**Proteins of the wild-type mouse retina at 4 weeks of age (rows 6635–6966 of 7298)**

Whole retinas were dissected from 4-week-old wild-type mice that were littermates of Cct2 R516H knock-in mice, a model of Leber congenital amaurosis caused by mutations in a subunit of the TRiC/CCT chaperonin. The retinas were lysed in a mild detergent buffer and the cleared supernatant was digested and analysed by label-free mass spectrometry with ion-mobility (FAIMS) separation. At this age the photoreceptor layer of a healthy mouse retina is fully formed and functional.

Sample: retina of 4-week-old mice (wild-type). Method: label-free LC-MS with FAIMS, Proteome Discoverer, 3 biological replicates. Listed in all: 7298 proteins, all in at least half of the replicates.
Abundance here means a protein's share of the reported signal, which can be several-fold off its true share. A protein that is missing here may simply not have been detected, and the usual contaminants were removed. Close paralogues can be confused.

* Psme1 Proteasome activator complex subunit 1; 0.24 ppm
* Utp25 U3 small nucleolar RNA-associated protein 25 homolog; 0.24 ppm
* Lamb1 Laminin subunit beta-1; 0.24 ppm
* Setd6 N-lysine methyltransferase SETD6; 0.24 ppm
* Nsrp1 Nuclear speckle splicing regulatory protein 1; 0.24 ppm
* Vps9d1 VPS9 domain-containing protein 1; 0.24 ppm
* Klhl8 Kelch-like protein 8; 0.24 ppm
* Pcnx3 Pecanex-like protein 3; 0.24 ppm
* Phf2 Lysine-specific demethylase PHF2; 0.24 ppm
* Gda Guanine deaminase; 0.24 ppm
* Kif16b Kinesin-like protein KIF16B; 0.24 ppm
* Togaram1 TOG array regulator of axonemal microtubules protein 1; 0.24 ppm
* Tada3 Transcriptional adapter 3; 0.24 ppm
* Slc25a38 Mitochondrial glycine transporter; 0.24 ppm
* TCAIM T-cell activation inhibitor, mitochondrial; 0.24 ppm
* Fbxl21 F-box/LRR-repeat protein 21; 0.24 ppm
* Coro2a Coronin-2A; 0.24 ppm
* Wdr74 WD repeat-containing protein 74; 0.24 ppm
* Abca1 Phospholipid-transporting ATPase ABCA1; 0.24 ppm
* Lrch4 Leucine-rich repeat and calponin homology domain-containing protein 4; 0.23 ppm
* Myo16 Unconventional myosin-XVI; 0.23 ppm
* Nyap2 Neuronal tyrosine-phosphorylated phosphoinositide-3-kinase adapter 2; 0.23 ppm
* Cnpy2 Protein canopy homolog 2; 0.23 ppm
* Rasgrp1 RAS guanyl-releasing protein 1; 0.23 ppm
* Cast Calpastatin; 0.23 ppm
* Pou6f1 POU domain, class 6, transcription factor 1; 0.23 ppm
* Armcx1 Armadillo repeat-containing X-linked protein 1; 0.23 ppm
* Hebp1 Heme-binding protein 1; 0.23 ppm
* Arhgap6 Rho GTPase-activating protein 6; 0.23 ppm
* Tpcn1 Two pore calcium channel protein 1; 0.23 ppm
* Znf592 Zinc finger protein 592; 0.23 ppm
* Top2a DNA topoisomerase 2-alpha; 0.22 ppm
* Mrpl1 Large ribosomal subunit protein uL1m; 0.22 ppm
* Gpatch1 G patch domain-containing protein 1; 0.22 ppm
* Kcnq2 Potassium voltage-gated channel subfamily KQT member 2; 0.22 ppm
* Hps6 BLOC-2 complex member HPS6; 0.22 ppm
* Ston1 Stonin-1; 0.22 ppm
* Stx2 Syntaxin-2; 0.22 ppm
* Adcy3 Adenylate cyclase type 3; 0.22 ppm
* Arhgef4 Rho guanine nucleotide exchange factor 4; 0.22 ppm
* Ptprn Receptor-type tyrosine-protein phosphatase-like N; 0.22 ppm
* Kmt2b Histone-lysine N-methyltransferase 2B; 0.22 ppm
* Arsg Arylsulfatase G; 0.22 ppm
* Psmd9 26S proteasome non-ATPase regulatory subunit 9; 0.22 ppm
* Cdk5r2 Cyclin-dependent kinase 5 activator 2; 0.22 ppm
* Thap4 Peroxynitrite isomerase THAP4; 0.22 ppm
* Xkr6 XK-related protein 6; 0.22 ppm
* Syt11 Synaptotagmin-11; 0.22 ppm
* Arap2 Arf-GAP with Rho-GAP domain, ANK repeat and PH domain-containing protein 2; 0.22 ppm
* Fhip2b FHF complex subunit HOOK-interacting protein 2B; 0.22 ppm
* Lamc1 Laminin subunit gamma-1; 0.22 ppm
* Csnk1g2 Casein kinase I isoform gamma-2; 0.22 ppm
* Entpd7 Ectonucleoside triphosphate diphosphohydrolase 7; 0.22 ppm
* Rgs8 Regulator of G-protein signaling 8; 0.22 ppm
* Fgfr1 Fibroblast growth factor receptor 1; 0.22 ppm
* Fpgt Fucose-1-phosphate guanylyltransferase; 0.22 ppm
* Dgcr2 Integral membrane protein DGCR2/IDD; 0.22 ppm
* Lgals3bp Galectin-3-binding protein; 0.22 ppm
* Zdhhc22 Palmitoyltransferase ZDHHC22; 0.22 ppm
* Shroom3 Protein Shroom3; 0.22 ppm
* Thra Thyroid hormone receptor alpha; 0.22 ppm
* Lsm1 U6 snRNA-associated Sm-like protein LSm1; 0.21 ppm
* Bbs10 BBSome complex assembly protein BBS10; 0.21 ppm
* Rragd Ras-related GTP-binding protein D; 0.21 ppm
* Lrrc75a Leucine-rich repeat-containing protein 75A; 0.21 ppm
* Itpkc Inositol-trisphosphate 3-kinase C; 0.21 ppm
* Trmt10c tRNA methyltransferase 10 homolog C; 0.21 ppm
* Znf451 E3 SUMO-protein ligase ZNF451; 0.21 ppm
* Ptprt Receptor-type tyrosine-protein phosphatase T; 0.21 ppm
* Mast2 Microtubule-associated serine/threonine-protein kinase 2; 0.21 ppm
* Chac2 Putative glutathione-specific gamma-glutamylcyclotransferase 2; 0.21 ppm
* F3 Tissue factor; 0.21 ppm
* Xirp2 Xin actin-binding repeat-containing protein 2; 0.21 ppm
* Scpep1 Retinoid-inducible serine carboxypeptidase; 0.21 ppm
* Rusc2 AP-4 complex accessory subunit RUSC2; 0.21 ppm
* Ankrd34c Ankyrin repeat domain-containing protein 34C; 0.21 ppm
* Cox10 Protoheme IX farnesyltransferase, mitochondrial; 0.21 ppm
* Pcnx1 Pecanex-like protein 1; 0.21 ppm
* Klhdc3 Kelch domain-containing protein 3; 0.21 ppm
* Lix1l LIX1-like protein; 0.21 ppm
* Nsmce3 Non-structural maintenance of chromosomes element 3 homolog; 0.21 ppm
* Orai1 Calcium release-activated calcium channel protein 1; 0.21 ppm
* Urm1 Ubiquitin-related modifier 1; 0.21 ppm
* Trim56 E3 ubiquitin-protein ligase TRIM56; 0.21 ppm
* Uros Uroporphyrinogen-III synthase; 0.21 ppm
* Dnajc19 Mitochondrial import inner membrane translocase subunit TIM14; 0.2 ppm
* Sugct Succinyl-CoA:glutarate CoA-transferase; 0.2 ppm
* Jrkl Jerky protein homolog-like; 0.2 ppm
* Csnk1e Casein kinase I isoform epsilon; 0.2 ppm
* Trim8 E3 ubiquitin-protein ligase TRIM8; 0.2 ppm
* Rbm12b2 RNA-binding protein 12B-B; 0.2 ppm
* Map3k10 Mitogen-activated protein kinase kinase kinase 10; 0.2 ppm
* Dchs1 Protocadherin-16; 0.2 ppm
* Fip1l1 Pre-mRNA 3'-end-processing factor FIP1; 0.2 ppm
* Endou Uridylate-specific endoribonuclease; 0.2 ppm
* Znf250 Zinc finger protein 250; 0.2 ppm
* Ice2 Little elongation complex subunit 2; 0.2 ppm
* Macroh2a1 Core histone macro-H2A.1; 0.2 ppm
* Adprm Manganese-dependent ADP-ribose/CDP-alcohol diphosphatase; 0.2 ppm
* Dipk1a Divergent protein kinase domain 1A; 0.2 ppm
* Snip1 Smad nuclear-interacting protein 1; 0.2 ppm
* Znf728 Zinc finger protein 728; 0.2 ppm
* Scara3 Scavenger receptor class A member 3; 0.19 ppm
* Orc4 Origin recognition complex subunit 4; 0.19 ppm
* Fnip2 Folliculin-interacting protein 2; 0.19 ppm
* Cyp2j6 Cytochrome P450 2J6; 0.19 ppm
* Ext1 Exostosin-1; 0.19 ppm
* Irf7 Interferon regulatory factor 7; 0.19 ppm
* Smyd2 N-lysine methyltransferase SMYD2; 0.19 ppm
* Rgs12 Regulator of G-protein signaling 12; 0.19 ppm
* Bet1l BET1-like protein; 0.19 ppm
* Znf423 Zinc finger protein 423; 0.19 ppm
* Ralgps1 Ras-specific guanine nucleotide-releasing factor RalGPS1; 0.19 ppm
* Nhlrc3 NHL repeat-containing protein 3; 0.19 ppm
* Mtmr4 Phosphatidylinositol-3,5-bisphosphate 3-phosphatase MTMR4; 0.19 ppm
* Taf9 Transcription initiation factor TFIID subunit 9; 0.19 ppm
* Ca10 Carbonic anhydrase-related protein 10; 0.19 ppm
* Baz1b Tyrosine-protein kinase BAZ1B; 0.19 ppm
* Polr1a DNA-directed RNA polymerase I subunit RPA1; 0.19 ppm
* Itgb2 Integrin beta-2; 0.19 ppm
* Vwa5b1 von Willebrand factor A domain-containing protein 5B1; 0.19 ppm
* Yod1 Ubiquitin thioesterase OTU1; 0.19 ppm
* Fars2 Phenylalanine--tRNA ligase, mitochondrial; 0.19 ppm
* Rchy1 RING finger and CHY zinc finger domain-containing protein 1; 0.19 ppm
* Sorcs3 VPS10 domain-containing receptor SorCS3; 0.19 ppm
* Ca1 Carbonic anhydrase 1; 0.19 ppm
* Adcy6 Adenylate cyclase type 6; 0.19 ppm
* Rpf1 Ribosome production factor 1; 0.18 ppm
* Zfp292 Zinc finger protein 292; 0.18 ppm
* Ptpru Receptor-type tyrosine-protein phosphatase U; 0.18 ppm
* Hsd17b7 3-keto-steroid reductase/17-beta-hydroxysteroid dehydrogenase 7; 0.18 ppm
* Cbx1 Chromobox protein homolog 1; 0.18 ppm
* Dysf Dysferlin; 0.18 ppm
* Rrs1 Ribosome biogenesis regulatory protein homolog; 0.18 ppm
* Znf445 Zinc finger protein 445; 0.18 ppm
* Trim24 Transcription intermediary factor 1-alpha; 0.18 ppm
* Itih1 Inter-alpha-trypsin inhibitor heavy chain H1; 0.18 ppm
* Q91WD4 UPF0415 protein C7orf25 homolog; 0.18 ppm
* Hcfc2 Host cell factor 2; 0.18 ppm
* Mphosph8 M-phase phosphoprotein 8; 0.18 ppm
* Lrrtm2 Leucine-rich repeat transmembrane neuronal protein 2; 0.18 ppm
* Pgm5 Phosphoglucomutase-like protein 5; 0.18 ppm
* Nup37 Nucleoporin Nup37; 0.18 ppm
* Cyp4x1 Cytochrome P450 4X1; 0.18 ppm
* Phykpl 5-phosphohydroxy-L-lysine phospho-lyase; 0.18 ppm
* Qsox1 Sulfhydryl oxidase 1; 0.18 ppm
* Hbb-b2 Hemoglobin subunit beta-2; 0.18 ppm
* Acss3 Acyl-CoA synthetase short-chain family member 3, mitochondrial; 0.18 ppm
* Sgtb Small glutamine-rich tetratricopeptide repeat-containing protein beta; 0.18 ppm
* Pja1 E3 ubiquitin-protein ligase Praja-1; 0.18 ppm
* Klhl7 Kelch-like protein 7; 0.18 ppm
* Hus1 Checkpoint protein HUS1; 0.18 ppm
* Gramd2a GRAM domain-containing protein 2A; 0.18 ppm
* Alkbh7 Alpha-ketoglutarate-dependent dioxygenase alkB homolog 7, mitochondrial; 0.18 ppm
* Ppan Suppressor of SWI4 1 homolog; 0.18 ppm
* Nol10 Nucleolar protein 10; 0.18 ppm
* Esrra Steroid hormone receptor ERR1; 0.18 ppm
* Katna1 Katanin p60 ATPase-containing subunit A1; 0.18 ppm
* Ppp1r12b Protein phosphatase 1 regulatory subunit 12B; 0.17 ppm
* Carhsp1 Calcium-regulated heat stable protein 1; 0.17 ppm
* Smc4 Structural maintenance of chromosomes protein 4; 0.17 ppm
* Pld1 Phospholipase D1; 0.17 ppm
* Alg3 Dol-P-Man:Man(5)GlcNAc(2)-PP-Dol alpha-1,3-mannosyltransferase; 0.17 ppm
* Lig4 DNA ligase 4; 0.17 ppm
* Sybu Syntabulin; 0.17 ppm
* Eri1 3'-5' exoribonuclease 1; 0.17 ppm
* Carmil2 Capping protein, Arp2/3 and myosin-I linker protein 2; 0.17 ppm
* Mgme1 Mitochondrial genome maintenance exonuclease 1; 0.17 ppm
* Chrna7 Neuronal acetylcholine receptor subunit alpha-7; 0.17 ppm
* Sowaha Ankyrin repeat domain-containing protein SOWAHA; 0.17 ppm
* Peli2 E3 ubiquitin-protein ligase pellino homolog 2; 0.17 ppm
* Ice1 Little elongation complex subunit 1; 0.17 ppm
* Zxdc Zinc finger protein ZXDC; 0.17 ppm
* Znf260 Zinc finger protein 260; 0.17 ppm
* Casp2 Caspase-2; 0.17 ppm
* Phf21b PHD finger protein 21B; 0.17 ppm
* Mcm4 DNA replication licensing factor MCM4; 0.17 ppm
* Lysmd1 LysM and putative peptidoglycan-binding domain-containing protein 1; 0.17 ppm
* Grin2a Glutamate receptor ionotropic, NMDA 2A; 0.17 ppm
* Abraxas1 BRCA1-A complex subunit Abraxas 1; 0.17 ppm
* Ubqln4 Ubiquilin-4; 0.17 ppm
* Dus1l tRNA-dihydrouridine(16/17) synthase [NAD(P)(+)]-like; 0.17 ppm
* Arhgef6 Rho guanine nucleotide exchange factor 6; 0.17 ppm
* Yeats2 YEATS domain-containing protein 2; 0.17 ppm
* Gvin1 Interferon-induced very large GTPase 1; 0.16 ppm
* Srebf1 Sterol regulatory element-binding protein 1; 0.16 ppm
* Nat1 Arylamine N-acetyltransferase 1; 0.16 ppm
* Limd1 LIM domain-containing protein 1; 0.16 ppm
* Slx4 Structure-specific endonuclease subunit SLX4; 0.16 ppm
* Enpep Glutamyl aminopeptidase; 0.16 ppm
* Wdr43 WD repeat-containing protein 43; 0.16 ppm
* Myl12b Myosin regulatory light chain 12B; 0.16 ppm
* Dennd1b DENN domain-containing protein 1B; 0.16 ppm
* P4ha2 Prolyl 4-hydroxylase subunit alpha-2; 0.16 ppm
* Stk3 Serine/threonine-protein kinase 3; 0.16 ppm
* Atp5if1 ATPase inhibitor, mitochondrial; 0.16 ppm
* Btrc F-box/WD repeat-containing protein 1A; 0.16 ppm
* C1ql2 Complement C1q-like protein 2; 0.16 ppm
* Eef1akmt1 EEF1A lysine methyltransferase 1; 0.16 ppm
* Tesk1 Dual specificity testis-specific protein kinase 1; 0.16 ppm
* Abcc5 ATP-binding cassette sub-family C member 5; 0.16 ppm
* Neil1 Endonuclease 8-like 1; 0.16 ppm
* Znf784 Zinc finger protein 784; 0.16 ppm
* Sec22c Vesicle-trafficking protein SEC22c; 0.16 ppm
* Rin2 Ras and Rab interactor 2; 0.15 ppm
* Sema3f Semaphorin-3F; 0.15 ppm
* Traf3ip3 TRAF3-interacting JNK-activating modulator; 0.15 ppm
* Mettl2 tRNA N(3)-cytidine methyltransferase METTL2; 0.15 ppm
* Acbd6 Acyl-CoA-binding domain-containing protein 6; 0.15 ppm
* Sufu Suppressor of fused homolog; 0.15 ppm
* Cfb Complement factor B; 0.15 ppm
* C4b Complement C4-B; 0.15 ppm
* Odad4 Outer dynein arm-docking complex subunit 4; 0.15 ppm
* Lnx2 Ligand of Numb protein X 2; 0.15 ppm
* Acacb Acetyl-CoA carboxylase 2; 0.15 ppm
* Rara Retinoic acid receptor alpha; 0.15 ppm
* Hdac7 Histone deacetylase 7; 0.15 ppm
* Sesn1 Sestrin-1; 0.15 ppm
* Xkr7 XK-related protein 7; 0.15 ppm
* Tep1 Telomerase protein component 1; 0.15 ppm
* Fkbp10 Peptidyl-prolyl cis-trans isomerase FKBP10; 0.15 ppm
* Dyrk2 Dual specificity tyrosine-phosphorylation-regulated kinase 2; 0.15 ppm
* Znf276 Zinc finger protein 276; 0.15 ppm
* Gna12 Guanine nucleotide-binding protein subunit alpha-12; 0.15 ppm
* Sfr1 Swi5-dependent recombination DNA repair protein 1 homolog; 0.15 ppm
* Cldn23 Claudin-23; 0.15 ppm
* Pip5k1b Phosphatidylinositol 4-phosphate 5-kinase type-1 beta; 0.15 ppm
* Dennd2a DENN domain-containing protein 2A; 0.15 ppm
* Plekhg5 Pleckstrin homology domain-containing family G member 5; 0.15 ppm
* Itih4 Inter alpha-trypsin inhibitor, heavy chain 4; 0.15 ppm
* N4bp3 NEDD4-binding protein 3; 0.14 ppm
* Pgk2 Phosphoglycerate kinase 2; 0.14 ppm
* Lrrtm3 Leucine-rich repeat transmembrane neuronal protein 3; 0.14 ppm
* Fbxo25 F-box only protein 25; 0.14 ppm
* Safb2 Scaffold attachment factor B2; 0.14 ppm
* Hipk1 Homeodomain-interacting protein kinase 1; 0.14 ppm
* Rbm15b Putative RNA-binding protein 15B; 0.14 ppm
* Foxj3 Forkhead box protein J3; 0.14 ppm
* Mthfsd Methenyltetrahydrofolate synthase domain-containing protein; 0.14 ppm
* Aff1 AF4/FMR2 family member 1; 0.14 ppm
* Tspoap1 Peripheral-type benzodiazepine receptor-associated protein 1; 0.14 ppm
* Chrna2 Neuronal acetylcholine receptor subunit alpha-2; 0.14 ppm
* Notch2 Neurogenic locus notch homolog protein 2; 0.14 ppm
* Znhit2 Zinc finger HIT domain-containing protein 2; 0.14 ppm
* E2f4 Transcription factor E2F4; 0.14 ppm
* Rhod Rho-related GTP-binding protein RhoD; 0.14 ppm
* Kat14 Cysteine-rich protein 2-binding protein; 0.14 ppm
* Ccdc88c Protein Daple; 0.14 ppm
* Fam149a Protein FAM149A; 0.14 ppm
* Nos3 Nitric oxide synthase 3; 0.14 ppm
* Tbc1d9 TBC1 domain family member 9; 0.14 ppm
* Ndufv3 NADH dehydrogenase [ubiquinone] flavoprotein 3, mitochondrial; 0.14 ppm
* Stk32a Serine/threonine-protein kinase 32A; 0.14 ppm
* Nkrf NF-kappa-B-repressing factor; 0.14 ppm
* Spry2 Protein sprouty homolog 2; 0.14 ppm
* Mrpl40 Large ribosomal subunit protein mL40; 0.14 ppm
* Pdcd2 Programmed cell death protein 2; 0.14 ppm
* Znf131 Zinc finger protein 131; 0.14 ppm
* Cbs Cystathionine beta-synthase; 0.14 ppm
* Swt1 Transcriptional protein SWT1; 0.14 ppm
* Kctd10 BTB/POZ domain-containing adapter for CUL3-mediated RhoA degradation protein 3; 0.14 ppm
* Abt1 Activator of basal transcription 1; 0.14 ppm
* Mtfmt Methionyl-tRNA formyltransferase, mitochondrial; 0.14 ppm
* Rhobtb2 Rho-related BTB domain-containing protein 2; 0.14 ppm
* Nhsl3 NHS-like protein 3; 0.14 ppm
* Ttc12 Tetratricopeptide repeat protein 12; 0.14 ppm
* Micu2 Calcium uptake protein 2, mitochondrial; 0.14 ppm
* Bicdl1 BICD family-like cargo adapter 1; 0.13 ppm
* Nmnat1 Nicotinamide/nicotinic acid mononucleotide adenylyltransferase 1; 0.13 ppm
* Irak1 Interleukin-1 receptor-associated kinase 1; 0.13 ppm
* Gja10 Gap junction alpha-10 protein; 0.13 ppm
* Plxna3 Plexin-A3; 0.13 ppm
* Tap2 Antigen peptide transporter 2; 0.13 ppm
* Mcm3 DNA replication licensing factor MCM3; 0.13 ppm
* Mast3 Microtubule-associated serine/threonine-protein kinase 3; 0.13 ppm
* Gabrg1 Gamma-aminobutyric acid receptor subunit gamma-1; 0.13 ppm
* Map3k3 Mitogen-activated protein kinase kinase kinase 3; 0.13 ppm
* Abcd1 ATP-binding cassette sub-family D member 1; 0.13 ppm
* Znf865 Zinc finger protein 865; 0.13 ppm
* Fxyd6 FXYD domain-containing ion transport regulator 6; 0.13 ppm
* Mrto4 mRNA turnover protein 4 homolog; 0.13 ppm
* Q5XFZ0 UPF0711 protein C18orf21 homolog; 0.13 ppm
* Fchsd1 F-BAR and double SH3 domains protein 1; 0.13 ppm
* Scarf2 Scavenger receptor class F member 2; 0.13 ppm
* Adat1 tRNA-specific adenosine deaminase 1; 0.13 ppm
* Lamb2 Laminin subunit beta-2; 0.13 ppm
* Dnmt3a DNA (cytosine-5)-methyltransferase 3A; 0.13 ppm
* Nucb1 Nucleobindin-1; 0.13 ppm
* Trak1 Trafficking kinesin-binding protein 1; 0.13 ppm
* Dhtkd1 2-oxoadipate dehydrogenase complex component E1; 0.13 ppm
* Serping1 Plasma protease C1 inhibitor; 0.13 ppm
* Bin2 Bridging integrator 2; 0.13 ppm
* Crim1 Cysteine-rich motor neuron 1 protein; 0.12 ppm
* Gzf1 GDNF-inducible zinc finger protein 1; 0.12 ppm
* U2af1l4 Splicing factor U2AF 26 kDa subunit; 0.12 ppm
* Tpbgl Trophoblast glycoprotein-like; 0.12 ppm
* Panx1 Pannexin-1; 0.12 ppm
* Spock3 Testican-3; 0.12 ppm
* Zc3h6 Zinc finger CCCH domain-containing protein 6; 0.12 ppm
* Uck2 Uridine-cytidine kinase 2; 0.12 ppm
* Ret Proto-oncogene tyrosine-protein kinase receptor Ret; 0.12 ppm
* Fcho1 F-BAR domain only protein 1; 0.12 ppm
* Ugt1a6 UDP-glucuronosyltransferase 1A6; 0.12 ppm
* Tmem145 Transmembrane protein 145; 0.12 ppm
* Rwdd2b RWD domain-containing protein 2B; 0.12 ppm
* Rab36 Ras-related protein Rab-36; 0.12 ppm
* Ncapd3 Condensin-2 complex subunit D3; 0.12 ppm
* Zbtb7b Zinc finger and BTB domain-containing protein 7B; 0.12 ppm
* Rubcn Run domain Beclin-1-interacting and cysteine-rich domain-containing protein; 0.12 ppm
* Icam5 Intercellular adhesion molecule 5; 0.12 ppm
* Jarid2 Protein Jumonji; 0.12 ppm
* Spata13 Spermatogenesis-associated protein 13; 0.12 ppm
* Ppp1r16a Protein phosphatase 1 regulatory subunit 16A; 0.12 ppm
* Hdac10 Polyamine deacetylase HDAC10; 0.12 ppm
* Trpv4 Transient receptor potential cation channel subfamily V member 4; 0.12 ppm
* Zcrb1 Zinc finger CCHC-type and RNA-binding motif-containing protein 1; 0.12 ppm
* Alkbh4 Alpha-ketoglutarate-dependent dioxygenase alkB homolog 4; 0.12 ppm
* Usp54 Ubiquitin carboxyl-terminal hydrolase 54; 0.12 ppm
* Pcnx4 Pecanex-like protein 4; 0.12 ppm
* Pfkfb4 6-phosphofructo-2-kinase/fructose-2,6-bisphosphatase 4; 0.12 ppm
* Ephb1 Ephrin type-B receptor 1; 0.12 ppm
* Ror2 Tyrosine-protein kinase transmembrane receptor ROR2; 0.11 ppm
* Fbxo31 F-box only protein 31; 0.11 ppm
* Tap1 Antigen peptide transporter 1; 0.11 ppm
* C1galt1c1 C1GALT1-specific chaperone 1; 0.11 ppm
* Mtus1 Microtubule-associated tumor suppressor 1 homolog; 0.11 ppm
* Eeig1 Early estrogen-induced gene 1 protein; 0.11 ppm
* Manea Glycoprotein endo-alpha-1,2-mannosidase; 0.11 ppm
* Clcn5 H(+)/Cl(-) exchange transporter 5; 0.11 ppm
* Sun1 SUN domain-containing protein 1; 0.11 ppm
* Snapc1 snRNA-activating protein complex subunit 1; 0.11 ppm
* Rnf26 E3 ubiquitin-protein ligase RNF26; 0.11 ppm